Danio rerio prss59 (Serine protease 16)

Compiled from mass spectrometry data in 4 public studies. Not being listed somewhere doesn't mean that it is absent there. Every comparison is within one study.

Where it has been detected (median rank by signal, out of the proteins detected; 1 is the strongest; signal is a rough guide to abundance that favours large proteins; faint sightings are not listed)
embryo; no. 1200 of 3800 (1 study)
gastrointestinal tract; no. 1100 of 1700 (1 study)
PAC2 cells; no. 2400 of 6400 (1 study)
liver; no. 2700 of 5200 (1 study)

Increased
zebrafish PAC2 embryonic cell line cultured cells | day 14 (stationary phase) vs day 8 (exponential phase) | 1.6-fold (n=4)
zebrafish PAC2 embryonic cell line cultured cells | day 28 (late stationary phase) vs day 4 (early exponential phase) | 2.5-fold (n=3)
zebrafish PAC2 embryonic cell line cultured cells | day 18 (early stationary phase) vs day 7 (mid-exponential phase) | 2.3-fold (n=3)